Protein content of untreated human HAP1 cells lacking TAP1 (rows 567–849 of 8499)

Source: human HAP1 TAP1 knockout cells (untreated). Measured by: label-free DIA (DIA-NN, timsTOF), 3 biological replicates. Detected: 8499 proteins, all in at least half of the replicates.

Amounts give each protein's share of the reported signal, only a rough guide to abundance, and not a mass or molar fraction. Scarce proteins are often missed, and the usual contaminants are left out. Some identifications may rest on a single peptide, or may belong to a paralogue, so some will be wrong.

rank,symbol,amount (%)
567,MAP1B,0.033
568,ARPC4,0.033
569,TXNDC12,0.033
570,HDAC2,0.033
571,AKR1B1,0.033
572,PPP2CA,0.033
573,GMPS,0.033
574,VAPA,0.033
575,PSMA2,0.033
576,PSIP1,0.033
577,MAT2B,0.033
578,RARS1,0.033
579,GARS1,0.033
580,GCSH,0.033
581,PSMD2,0.033
582,SKP1,0.033
583,SLC25A13,0.032
584,NSDHL,0.032
585,RPL29,0.032
586,PLEC,0.032
587,BLMH,0.032
588,UBE2D3,0.032
589,RRM1,0.032
590,NOLC1,0.032
591,EIF5B,0.032
592,RBM4,0.032
593,SEC11A,0.032
594,VPS35,0.032
595,CSDE1,0.032
596,CDK1,0.032
597,PRPF6,0.032
598,FABP5,0.032
599,UBE2L3,0.032
600,RPS24,0.032
601,CDV3,0.032
602,BOLA2,0.032
603,GTPBP4,0.031
604,UBE2I,0.031
605,NFS1,0.031
606,NTMT1,0.031
607,DKC1,0.031
608,PTMS,0.031
609,CHD4,0.031
610,DLST,0.031
611,H2AC4/H2AC25/H2AC6,0.031
612,CLIC4,0.031
613,ATP5PO,0.031
614,IDH3B,0.031
615,SERPINH1,0.031
616,GPC4,0.031
617,HACD3,0.031
618,FDPS,0.031
619,EIF3L,0.031
620,ETFB,0.031
621,GRPEL1,0.031
622,SPTAN1,0.031
623,ST13,0.031
624,BLVRA,0.031
625,CRMP1,0.031
626,SPTBN1,0.03
627,BTF3,0.03
628,HM13,0.03
629,CAP1,0.03
630,NUP43,0.03
631,PRPF19,0.03
632,CYCS,0.03
633,ACTR2,0.03
634,TFG,0.03
635,ZMPSTE24,0.03
636,ENAH,0.03
637,RAP1A,0.03
638,BAG6,0.03
639,AP2B1,0.03
640,SSB,0.03
641,WARS1,0.03
642,PABPN1,0.03
643,MYG1,0.03
644,PPIH,0.03
645,EIF5,0.03
646,TFRC,0.03
647,GLUD1,0.03
648,ATXN10,0.03
649,DDX18,0.03
650,CENPVL1/CENPVL3/CENPVL2,0.03
651,IGF2BP1,0.03
652,DAD1,0.03
653,COX5A,0.03
654,TCEA1,0.029
655,USP14,0.029
656,GDI1,0.029
657,SNRPA,0.029
658,NDUFV2,0.029
659,MAVS,0.029
660,IDE,0.029
661,SNRPGP15/SNRPG,0.029
662,GCN1,0.029
663,MYL6,0.029
664,PSMB7,0.029
665,RBM8A,0.029
666,VPS26A,0.029
667,COPB1,0.029
668,CFL2,0.029
669,TBCB,0.029
670,SNRPF,0.029
671,UBE2S,0.029
672,USP7,0.029
673,NUDT21,0.029
674,PTPA,0.029
675,ATP5MF,0.029
676,PSMD12,0.029
677,TTLL12,0.029
678,VAT1,0.029
679,GNB2,0.029
680,CDC42,0.029
681,PRDX4,0.029
682,VCL,0.029
683,GOT1,0.028
684,PDHB,0.028
685,IDH1,0.028
686,OTUB1,0.028
687,TMED9,0.028
688,PDCD5,0.028
689,EBP,0.028
690,CTPS1,0.028
691,NAP1L4,0.028
692,SACM1L,0.028
693,UBE2M,0.028
694,NOP2,0.028
695,RALA,0.028
696,RANGAP1,0.028
697,CPSF3,0.028
698,MTCH2,0.028
699,EIF2S1,0.028
700,SF3B1,0.028
701,PRMT1,0.028
702,HMMR,0.028
703,CBX3,0.028
704,RSL1D1,0.028
705,NUTF2,0.028
706,TUBB6,0.028
707,PPP1CA,0.028
708,AP1B1,0.028
709,CNDP2,0.028
710,WDR1,0.028
711,JPT2,0.028
712,ABCE1,0.028
713,CDC5L,0.028
714,CPNE3,0.027
715,AIMP1,0.027
716,KIF5B,0.027
717,PSMD6,0.027
718,APEX1,0.027
719,TBCA,0.027
720,TECR,0.027
721,NAA15,0.027
722,MKI67,0.027
723,BCAT1,0.027
724,FAM98B,0.027
725,PPM1G,0.027
726,LUC7L2,0.027
727,UBE2E2,0.027
728,HADH,0.027
729,MAP3K2,0.027
730,SEC23A,0.027
731,SAE1,0.027
732,TRA2A,0.027
733,NNT,0.027
734,RAB6A,0.027
735,PSMC4,0.027
736,NAA10,0.027
737,NME1,0.027
738,UBA2,0.027
739,DHCR7,0.027
740,SOX2,0.027
741,HSD17B4,0.027
742,SOD2,0.027
743,RAB35,0.027
744,PSMB3,0.027
745,SNRNP40,0.027
746,PSMA3,0.027
747,PSMB5,0.026
748,OGDH,0.026
749,PGLS,0.026
750,NUP50,0.026
751,CNN2,0.026
752,CCAR2,0.026
753,DYNLL1,0.026
754,GET3,0.026
755,DLAT,0.026
756,AASDHPPT,0.026
757,CARS1,0.026
758,TCERG1,0.026
759,GPC3,0.026
760,BASP1,0.026
761,RNPS1,0.026
762,MRTO4,0.026
763,SMU1,0.026
764,TLN1,0.026
765,RNH1,0.026
766,SSR4,0.026
767,SLC25A1,0.026
768,KPNA3,0.026
769,GLRX3,0.026
770,TIMM13,0.026
771,SUGT1,0.026
772,LTA4H,0.026
773,FEN1,0.025
774,VPS29,0.025
775,SH3GL1,0.025
776,NUP93,0.025
777,CALU,0.025
778,SERPINB9,0.025
779,SPCS2,0.025
780,DSTN,0.025
781,CKAP5,0.025
782,SMS,0.025
783,DNAJA1,0.025
784,CBR1,0.025
785,CYB5R3,0.025
786,BCAP31,0.025
787,SEPTIN9,0.025
788,HK1,0.025
789,COPA,0.025
790,ATP5ME,0.025
791,LSM8,0.025
792,OXSR1,0.025
793,EEF1E1,0.025
794,STT3B,0.025
795,AKAP12,0.025
796,SF3A1,0.025
797,TM9SF3,0.025
798,GFPT1,0.025
799,GPX1,0.025
800,LONP1,0.025
801,PES1,0.025
802,LSM4,0.025
803,SF3A3,0.024
804,PNPT1,0.024
805,PSMD3,0.024
806,TOP2B,0.024
807,CLUH,0.024
808,UROD,0.024
809,EMG1,0.024
810,DNAJB1,0.024
811,CTNNBL1,0.024
812,SERPINB6,0.024
813,PSMC6,0.024
814,IPO4,0.024
815,MYLK4,0.024
816,ACAA2,0.024
817,PMPCB,0.024
818,RAD54L2,0.024
819,ECI1,0.024
820,IQGAP1,0.024
821,WDR18,0.024
822,NUMA1,0.024
823,CSNK2A1,0.024
824,ACTR1A,0.024
825,CPSF6,0.024
826,RALY,0.024
827,CASP6,0.024
828,HP1BP3,0.024
829,RAB2A,0.024
830,SMARCC1,0.024
831,CTBP1,0.024
832,LARP1,0.024
833,TNS3,0.024
834,HSPA4L,0.024
835,RPLP1,0.024
836,PGAM5,0.024
837,SUCLG1,0.024
838,SAR1A,0.024
839,TBCD,0.024
840,SRI,0.024
841,IGF2BP3,0.024
842,WDR12,0.024
843,ALDH7A1,0.024
844,MYEF2,0.023
845,RAB18,0.023
846,DHFR,0.023
847,HSD17B10,0.023
848,EIF2A,0.023
849,PPAT,0.023